## Mus musculus Ighv1-54 – Immunoglobulin heavy variable V1-54 [A0A075B5W5]

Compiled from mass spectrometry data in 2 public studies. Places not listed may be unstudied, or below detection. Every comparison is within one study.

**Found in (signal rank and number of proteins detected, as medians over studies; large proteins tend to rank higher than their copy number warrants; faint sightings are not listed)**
- afferent mesenteric lymph [#230 of 330 (1 study)]
- blood plasma [#440 of 850 (1 study)]

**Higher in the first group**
- blood plasma of C57BL/6 (Black) mice | 12 days after Trypanosoma brucei brucei infection vs before infection, in control Black mice | 4.9-fold (n=3)
- blood plasma of haptoglobin-knockout mice | 12 days after Trypanosoma brucei brucei infection vs before infection, in haptoglobin-knockout mice | 11-fold (n=3)